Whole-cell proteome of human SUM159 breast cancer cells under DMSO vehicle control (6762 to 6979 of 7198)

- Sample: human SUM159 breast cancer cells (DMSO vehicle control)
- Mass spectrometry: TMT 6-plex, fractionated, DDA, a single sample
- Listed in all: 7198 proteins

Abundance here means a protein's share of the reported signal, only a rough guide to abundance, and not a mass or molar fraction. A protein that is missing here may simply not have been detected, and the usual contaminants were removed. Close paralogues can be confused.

POLR1H (DNA-directed RNA polymerase I subunit RPA12) [Q9P1U0]: 4.5 ppm; ANKRD54 (Ankyrin repeat domain-containing protein 54) [Q6NXT1]: 4.5 ppm; SESN2 (Sestrin-2) [P58004]: 4.5 ppm; PNPLA4 (Patatin-like phospholipase domain-containing protein 4) [P41247]: 4.5 ppm; TADA1 (Transcriptional adapter 1) [Q96BN2]: 4.5 ppm; FAM8A1 (Protein FAM8A1) [Q9UBU6]: 4.5 ppm; SPOP (Speckle-type POZ protein) [O43791]: 4.5 ppm; ASPHD1 (Aspartate beta-hydroxylase domain-containing protein 1) [Q5U4P2]: 4.5 ppm; UBE2D1 (Ubiquitin-conjugating enzyme E2 D1) [P51668]: 4.5 ppm; MMP2 (72 kDa type IV collagenase) [P08253]: 4.5 ppm; LSMD1 (N-alpha-acetyltransferase 38, NatC auxiliary subunit) [I3L3Z2]: 4.4 ppm; RNF2 (E3 ubiquitin-protein ligase RING2) [Q99496]: 4.4 ppm; CDC42EP3 (Cdc42 effector protein 3) [Q9UKI2]: 4.4 ppm; PDE6D (Retinal rod rhodopsin-sensitive cGMP 3',5'-cyclic phosphodiesterase subunit delta) [O43924]: 4.4 ppm; SREBF2 (Sterol regulatory element-binding protein 2) [Q12772]: 4.4 ppm; MSL2 (E3 ubiquitin-protein ligase MSL2) [Q9HCI7]: 4.4 ppm; AP5S1 (AP-5 complex subunit sigma-1) [Q9NUS5]: 4.4 ppm; THBS4 (Thrombospondin-4) [P35443]: 4.4 ppm; S100PBP (S100P-binding protein) [Q96BU1]: 4.4 ppm; ENPP1 (Ectonucleotide pyrophosphatase/phosphodiesterase family member 1) [P22413]: 4.4 ppm; UBQLN4 (Ubiquilin-4) [Q9NRR5]: 4.4 ppm; ABCB8 (Mitochondrial potassium channel ATP-binding subunit) [Q9NUT2]: 4.4 ppm; DFFB (DNA fragmentation factor subunit beta) [B4DZS0]: 4.4 ppm; ZBTB14 (Zinc finger and BTB domain-containing protein 14) [O43829]: 4.4 ppm.
PNPLA2 (Patatin-like phospholipase domain-containing protein 2) [Q96AD5]: 4.4 ppm; SRSF8 (Serine/arginine-rich splicing factor 8) [Q9BRL6]: 4.4 ppm; TBC1D8B (TBC1 domain family member 8B) [Q0IIM8]: 4.4 ppm; HERPUD1 (Homocysteine-responsive endoplasmic reticulum-resident ubiquitin-like domain member 1 protein) [Q15011]: 4.3 ppm; LETM2 (LETM1 domain-containing protein LETM2, mitochondrial) [Q2VYF4]: 4.3 ppm; NDEL1 (Nuclear distribution protein nudE-like 1) [Q9GZM8]: 4.3 ppm; MTARC2 (Mitochondrial amidoxime reducing component 2) [Q969Z3]: 4.3 ppm; OBSL1 (Obscurin-like protein 1) [O75147]: 4.3 ppm; ARHGAP24 (Rho GTPase-activating protein 24) [Q8N264]: 4.3 ppm; NR1D1 (Nuclear receptor subfamily 1 group D member 1) [P20393]: 4.3 ppm; TRPT1 (tRNA 2'-phosphotransferase 1) [Q86TN4]: 4.3 ppm; CLCN3 (H(+)/Cl(-) exchange transporter 3) [P51790]: 4.3 ppm; ILRUN (Protein ILRUN) [Q9H6K1]: 4.3 ppm; PLD2 (Phospholipase D2) [O14939]: 4.3 ppm; PHYKPL (5-phosphohydroxy-L-lysine phospho-lyase) [Q8IUZ5]: 4.2 ppm; APLP2 (Amyloid beta precursor like protein 2) [Q06481]: 4.2 ppm; KIAA0753 (Protein moonraker) [Q2KHM9]: 4.2 ppm; KCNMA1 (Calcium-activated potassium channel subunit alpha-1) [Q5SVJ8]: 4.2 ppm; CGN (Cingulin) [Q9P2M7]: 4.2 ppm; PTPA (Serine/threonine-protein phosphatase 2A activator) [Q5T948]: 4.2 ppm; AP4M1 (AP-4 complex subunit mu-1) [C9JC87]: 4.1 ppm; BTBD7 (BTB/POZ domain-containing protein 7) [Q9P203]: 4.1 ppm; MND1 (Meiotic nuclear division protein 1 homolog) [Q9BWT6]: 4.1 ppm; USP9Y (Ubiquitin carboxyl-terminal hydrolase 9Y) [O00507]: 4.1 ppm.
AMMECR1L (AMMECR1-like protein) [Q6DCA0]: 4.1 ppm; SMOC1 (SPARC-related modular calcium-binding protein 1) [Q9H4F8]: 4.1 ppm; SMCR8 (Guanine nucleotide exchange protein SMCR8) [Q8TEV9]: 4.1 ppm; WWP1 (NEDD4-like E3 ubiquitin-protein ligase WWP1) [Q9H0M0]: 4.1 ppm; FGFR1 (Fibroblast growth factor receptor 1) [P11362]: 4.1 ppm; MAGEA12 (Melanoma-associated antigen 12) [P43365]: 4.1 ppm; ZNF507 (ZNF507 protein) [B9EGE7]: 4.1 ppm; BLOC1S4 (Biogenesis of lysosome-related organelles complex 1 subunit 4) [Q9NUP1]: 4.1 ppm; PTPN18 (Tyrosine-protein phosphatase non-receptor type 18) [Q99952]: 4.1 ppm; KANSL2 (KAT8 regulatory NSL complex subunit 2) [F8VX10]: 4 ppm; DIP2C (Disco-interacting protein 2 homolog C) [A0A0U1RQW6]: 4 ppm; RSPRY1 (RING finger and SPRY domain-containing protein 1) [Q96DX4]: 4 ppm; GPANK1 (G patch domain and ankyrin repeat-containing protein 1) [A0A0G2JHL1]: 4 ppm; TSC22D2 (TSC22 domain family protein 2) [O75157]: 4 ppm; NUBP1 (Cytosolic Fe-S cluster assembly factor NUBP1) [P53384]: 4 ppm; PPP1R12B (Protein phosphatase 1 regulatory subunit 12B) [O60237]: 4 ppm; ANKRD39 (Ankyrin repeat domain-containing protein 39) [Q53RE8]: 4 ppm; MSMO1 (Methylsterol monooxygenase 1) [Q15800]: 4 ppm; ARID5B (AT-rich interactive domain-containing protein 5B) [Q14865]: 4 ppm; PDLIM2 (PDZ and LIM domain protein 2) [Q96JY6]: 4 ppm; RRAD (GTP-binding protein RAD) [P55042]: 3.9 ppm; AKIRIN2 (Akirin-2) [Q53H80]: 3.9 ppm; CDC42EP2 (Cdc42 effector protein 2) [O14613]: 3.9 ppm; DTNB (Dystrobrevin beta) [O60941]: 3.9 ppm.
CHCHD5 (Coiled-coil-helix-coiled-coil-helix domain-containing protein 5) [Q9BSY4]: 3.9 ppm; AMOTL1 (Angiomotin-like protein 1) [Q8IY63]: 3.9 ppm; MON1A (Vacuolar fusion protein MON1 homolog A) [Q86VX9]: 3.9 ppm; ZNF616 (Zinc finger protein 616) [Q08AN1]: 3.9 ppm; GATA6 (Transcription factor GATA-6) [Q92908]: 3.8 ppm; TSC1 (Hamartin) [Q92574]: 3.8 ppm; PABPN1 (Polyadenylate-binding protein 2) [Q86U42]: 3.8 ppm; TRIM44 (Tripartite motif-containing protein 44) [Q96DX7]: 3.8 ppm; ALDH1A2 (Retinal dehydrogenase 2) [O94788]: 3.8 ppm; MPLKIP (M-phase-specific PLK1-interacting protein) [Q8TAP9]: 3.8 ppm; WDR37 (WD repeat-containing protein 37) [Q9Y2I8]: 3.8 ppm; SLC2A9 (Solute carrier family 2, facilitated glucose transporter member 9) [Q9NRM0]: 3.8 ppm; USP6NL (USP6 N-terminal-like protein) [X6RAB3]: 3.8 ppm; HPS5 (BLOC-2 complex member HPS5) [Q9UPZ3]: 3.8 ppm; NBEAL1 (Neurobeachin-like protein 1) [Q6ZS30]: 3.8 ppm; GTF2H3 (General transcription factor IIH subunit 3) [Q13889]: 3.7 ppm; NAA40 (N-alpha-acetyltransferase 40) [Q86UY6]: 3.7 ppm; TRPC4 (Short transient receptor potential channel 4) [Q9UBN4]: 3.7 ppm; TROAP (Tastin) [F8W130]: 3.7 ppm; BCL7A (B-cell CLL/lymphoma 7 protein family member A) [Q4VC05]: 3.7 ppm; FAM3A (Family with sequence similarity 3, member A, isoform CRA_c) [D3DWX8]: 3.7 ppm; TBCK (TBC domain-containing protein kinase-like protein) [Q8TEA7]: 3.7 ppm; SMIM13 (Small integral membrane protein 13) [P0DJ93]: 3.7 ppm; ALKBH4 (Alpha-ketoglutarate-dependent dioxygenase alkB homolog 4) [Q9NXW9]: 3.7 ppm.
KHDRBS3 (KH domain-containing, RNA-binding, signal transduction-associated protein 3) [O75525]: 3.7 ppm; PTRH1 (Peptidyl-tRNA hydrolase) [Q86Y79]: 3.7 ppm; ZNG1A (Zinc-regulated GTPase metalloprotein activator 1A) [Q9BRT8]: 3.7 ppm; DCTN6 (Dynactin subunit 6) [O00399]: 3.7 ppm; JDP2 (Jun dimerization protein 2) [Q8WYK2]: 3.7 ppm; LY6K (Lymphocyte antigen 6K) [Q17RY6]: 3.7 ppm; PLEKHO1 (Pleckstrin homology domain-containing family O member 1) [Q53GL0]: 3.6 ppm; CAV2 (Caveolin-2) [P51636]: 3.6 ppm; CHM (Rab proteins geranylgeranyltransferase component A 1) [P24386]: 3.6 ppm; CAND2 (Cullin-associated NEDD8-dissociated protein 2) [O75155]: 3.6 ppm; METTL18 (Histidine protein methyltransferase 1 homolog) [O95568]: 3.6 ppm; FBXO46 (F-box only protein 46) [Q6PJ61]: 3.6 ppm; ESCO2 (N-acetyltransferase ESCO2) [Q56NI9]: 3.6 ppm; MBIP (MAP3K12-binding inhibitory protein 1) [Q9NS73]: 3.6 ppm; ERVK3-1 (Endogenous retrovirus group K3 member 1) [A0A0U1RQV1]: 3.6 ppm; ASNSD1 (Asparagine synthetase domain-containing protein 1) [Q9NWL6]: 3.6 ppm; CHPF2 (Chondroitin sulfate glucuronyltransferase) [Q9P2E5]: 3.6 ppm; RNF4 (E3 ubiquitin-protein ligase RNF4) [P78317]: 3.5 ppm; DENND10P1 (Putative DENN domain-containing protein 10 B) [Q6NSW5]: 3.5 ppm; ANAPC13 (Anaphase-promoting complex subunit 13) [Q9BS18]: 3.5 ppm; RFXANK (DNA-binding protein RFXANK) [O14593]: 3.5 ppm; SNRNP48 (U11/U12 small nuclear ribonucleoprotein 48 kDa protein) [Q6IEG0]: 3.5 ppm; CARD19 (Caspase recruitment domain-containing protein 19) [Q96LW7]: 3.5 ppm; KLHL18 (Kelch-like protein 18) [O94889]: 3.5 ppm.
CT47A1 (Cancer/testis antigen 47A) [Q5JQC4]: 3.5 ppm; TTC31 (Tetratricopeptide repeat protein 31) [Q49AM3]: 3.5 ppm; MAP4K5 (Mitogen-activated protein kinase kinase kinase kinase 5) [Q9Y4K4]: 3.5 ppm; SHPRH (E3 ubiquitin-protein ligase SHPRH) [A0A0D9SFM0]: 3.5 ppm; ACP6 (Lysophosphatidic acid phosphatase type 6) [Q9NPH0]: 3.5 ppm; EXTL2 (Exostosin-like 2) [Q9UBQ6]: 3.5 ppm; TBCEL (Tubulin-specific chaperone cofactor E-like protein) [Q5QJ74]: 3.4 ppm; RTL10 (Protein Bop) [Q7L3V2]: 3.4 ppm; STK17A (Serine/threonine-protein kinase 17A) [Q9UEE5]: 3.4 ppm; MED21 (Mediator of RNA polymerase II transcription subunit 21) [Q13503]: 3.4 ppm; KPTN (KICSTOR complex protein kaptin) [Q9Y664]: 3.4 ppm; UBE2Q2 (Ubiquitin-conjugating enzyme E2 Q2) [Q8WVN8]: 3.4 ppm; IRAK2 (Interleukin-1 receptor-associated kinase-like 2) [O43187]: 3.4 ppm; METTL25 (Probable methyltransferase-like protein 25) [Q8N6Q8]: 3.4 ppm; BAHD1 (Bromo adjacent homology domain-containing 1 protein) [Q8TBE0]: 3.4 ppm; CNOT6 (CCR4-NOT transcription complex subunit 6) [Q9ULM6]: 3.4 ppm; ADCY9 (Adenylate cyclase type 9) [O60503]: 3.4 ppm; HKDC1 (Hexokinase HKDC1) [Q2TB90]: 3.4 ppm; DEF6 (Differentially expressed in FDCP 6 homolog) [Q9H4E7]: 3.4 ppm; TUBA8 (Tubulin alpha chain) [C9J2C0]: 3.4 ppm; SMARCA1 (Probable global transcription activator SNF2L1) [B7ZLQ5]: 3.3 ppm; MARF1 (Meiosis regulator and mRNA stability factor 1) [Q9Y4F3]: 3.3 ppm; SELENOS (Selenoprotein S) [E9PN30]: 3.3 ppm; RESF1 (Retroelement silencing factor 1) [Q9HCM1]: 3.3 ppm.
PITPNM2 (Membrane-associated phosphatidylinositol transfer protein 2) [Q9BZ72]: 3.3 ppm; CSNK1G1 (Casein kinase I isoform gamma-1) [U3KQB3]: 3.3 ppm; TATDN3 (Deoxyribonuclease TATDN3) [Q17R31]: 3.3 ppm; RAB4B (Ras-related protein Rab-4B) [P61018]: 3.3 ppm; IFRD1 (Interferon-related developmental regulator 1) [O00458]: 3.3 ppm; DMXL1 (DmX-like protein 1) [F5H269]: 3.3 ppm; LSR (Lipolysis-stimulated lipoprotein receptor) [Q86X29]: 3.3 ppm; TNFAIP8L1 (Tumor necrosis factor alpha-induced protein 8-like protein 1) [Q8WVP5]: 3.2 ppm; INO80E (INO80 complex subunit E) [Q8NBZ0]: 3.2 ppm; RAB2B (Ras-related protein Rab-2B) [Q8WUD1]: 3.2 ppm; IFI44L (Interferon-induced protein 44-like) [Q53G44]: 3.2 ppm; FIG4 (Polyphosphoinositide phosphatase) [Q92562]: 3.2 ppm; DNAJB9 (DnaJ homolog subfamily B member 9) [Q9UBS3]: 3.2 ppm; CTSL (Procathepsin L) [P07711]: 3.2 ppm; COPS9 (COP9 signalosome complex subunit 9) [Q8WXC6]: 3.2 ppm; ZMYM6 (Zinc finger MYM-type protein 6) [O95789]: 3.2 ppm; BEX1 (Protein BEX1) [Q9HBH7]: 3.2 ppm; WDR47 (WD repeat-containing protein 47) [O94967]: 3.2 ppm; ZNF579 (Zinc finger protein 579) [Q8NAF0]: 3.1 ppm; ALKBH7 (Alpha-ketoglutarate-dependent dioxygenase alkB homolog 7, mitochondrial) [Q9BT30]: 3.1 ppm; OASL (2'-5'-oligoadenylate synthase-like protein) [Q15646]: 3.1 ppm; ADCK1 (AarF domain-containing protein kinase 1) [Q86TW2]: 3.1 ppm; NFKBIA (NF-kappa-B inhibitor alpha) [P25963]: 3.1 ppm; SPPL2B (Signal peptide peptidase-like 2B) [Q8TCT7]: 3.1 ppm.
FAHD2B (Oxaloacetate tautomerase FAHD2B, mitochondrial) [Q6P2I3]: 3.1 ppm; DHRS1 (Dehydrogenase/reductase SDR family member 1) [Q96LJ7]: 3.1 ppm; MED26 (Mediator of RNA polymerase II transcription subunit 26) [O95402]: 3.1 ppm; FHIP1B (FHF complex subunit HOOK-interacting protein 1B) [Q8N612]: 3.1 ppm; MAPKBP1 (Mitogen-activated protein kinase-binding protein 1) [O60336]: 3.1 ppm; WDFY2 (WD repeat and FYVE domain-containing protein 2) [Q96P53]: 3.1 ppm; HLA-F (HLA class I histocompatibility antigen, alpha chain F) [P30511]: 3.1 ppm; BANP (Protein BANP) [Q8N9N5]: 3 ppm; PHF19 (PHD finger protein 19) [A0A087X169]: 3 ppm; NPTX2 (Neuronal pentraxin-2) [P47972]: 3 ppm; POLQ (DNA polymerase theta) [A0A087WXL3]: 3 ppm; PRAG1 (Inactive tyrosine-protein kinase PRAG1) [Q86YV5]: 3 ppm; WASH6P (WAS protein family homolog 6) [Q9NQA3]: 3 ppm; IL1A (Interleukin-1 alpha) [P01583]: 3 ppm; F2R (Proteinase-activated receptor 1) [P25116]: 3 ppm; DBF4 (Protein DBF4 homolog A) [Q9UBU7]: 3 ppm; HDAC5 (Histone deacetylase 5) [Q9UQL6]: 3 ppm; DENND1A (DENN domain-containing protein 1A) [Q8TEH3]: 3 ppm; KIAA0232 (Uncharacterized protein KIAA0232) [Q92628]: 3 ppm; MCM8 (DNA helicase MCM8) [Q9UJA3]: 3 ppm; SPRTN (DNA-dependent metalloprotease SPRTN) [Q9H040]: 3 ppm; RRAGC (Ras-related GTP-binding protein C) [Q9HB90]: 3 ppm; SPRYD3 (SPRY domain-containing protein 3) [F8VWW7]: 3 ppm; MITF (Microphthalmia-associated transcription factor) [O75030]: 3 ppm.
ATG13 (Autophagy-related protein 13) [O75143]: 3 ppm; MSRA (Mitochondrial peptide methionine sulfoxide reductase) [Q9UJ68]: 2.9 ppm; CDT1 (DNA replication factor Cdt1) [Q9H211]: 2.9 ppm; PLEKHM2 (Pleckstrin homology domain-containing family M member 2) [Q8IWE5]: 2.9 ppm; ZDHHC13 (Palmitoyltransferase ZDHHC13) [Q8IUH4]: 2.9 ppm; RBM47 (RNA-binding protein 47) [A0AV96]: 2.9 ppm; MIS12 (Protein MIS12 homolog) [Q9H081]: 2.9 ppm; TLK1 (Serine/threonine-protein kinase tousled-like 1) [Q9UKI8]: 2.9 ppm; PRRG1 (Transmembrane gamma-carboxyglutamic acid protein 1) [O14668]: 2.9 ppm; PUSL1 (tRNA pseudouridine synthase-like 1) [Q8N0Z8]: 2.9 ppm; IFT22 (Intraflagellar transport protein 22 homolog) [Q9H7X7]: 2.9 ppm; ZBTB40 (Zinc finger and BTB domain-containing protein 40) [Q9NUA8]: 2.9 ppm; INO80D (INO80 complex subunit D) [Q53TQ3]: 2.9 ppm; CPEB4 (Cytoplasmic polyadenylation element-binding protein 4) [Q17RY0]: 2.9 ppm; RAD51D (DNA repair protein RAD51 homolog 4) [O75771]: 2.8 ppm; ADSS1 (Adenylosuccinate synthetase isozyme 1) [Q8N142]: 2.8 ppm; DYSF (Dysferlin) [O75923]: 2.8 ppm; RFLNB (Refilin-B) [Q8N5W9]: 2.8 ppm; ABCC9 (ATP-binding cassette sub-family C member 9) [O60706]: 2.8 ppm; RIN2 (Ras and Rab interactor 2) [Q8WYP3]: 2.8 ppm; TBC1D22B (TBC1 domain family member 22B) [Q9NU19]: 2.8 ppm; TCEA2 (Transcription elongation factor A protein 2) [Q15560]: 2.8 ppm; PPP1R9A (Neurabin-1) [Q9ULJ8]: 2.8 ppm; MRPL32 (Large ribosomal subunit protein bL32m) [Q9BYC8]: 2.7 ppm.
RECQL4 (ATP-dependent DNA helicase Q4) [O94761]: 2.7 ppm; DERPC (Decreased expression in renal and prostate cancer protein) [P0CG12]: 2.7 ppm.